# PS 42:8

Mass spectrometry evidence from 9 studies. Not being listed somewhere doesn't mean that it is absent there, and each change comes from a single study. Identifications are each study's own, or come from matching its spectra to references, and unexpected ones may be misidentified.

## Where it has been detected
• sciatic nerve (Mus musculus) | 3 studies
• brain (Mus musculus) | 2 studies
• kidney (Mus musculus) | 2 studies
• blood plasma (Mus musculus) | 2 studies
• BT-549 cells (Homo sapiens) | 1 study
• RCC4 cells (Homo sapiens) | 1 study
• adrenal gland (Mus musculus) | 1 study
• eye (Mus musculus) | 1 study
• skeletal muscle (Mus musculus) | 1 study
• small intestine (Mus musculus) | 1 study
• retina (Mus musculus) | 1 study
• dorsal root ganglion (Mus musculus) | 1 study
• spinal cord (Mus musculus) | 1 study

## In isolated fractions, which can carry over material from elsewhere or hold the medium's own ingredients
• skeletal muscle, mitochondria (Mus musculus) | 1 study

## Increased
• Fads2 knockout vs wild type — brain of 8-10 week old male C57BL/6J mice — 2.3x (n=3)
• Fads2 knockout vs wild type — kidney of 8-10 week old male C57BL/6J mice — 1.9x (n=3)

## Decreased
• diabetic (type 1 diabetes) vs non-diabetic — plasma of 36-week-old non-obese diabetic (NOD) mice — 1.7x (n=30)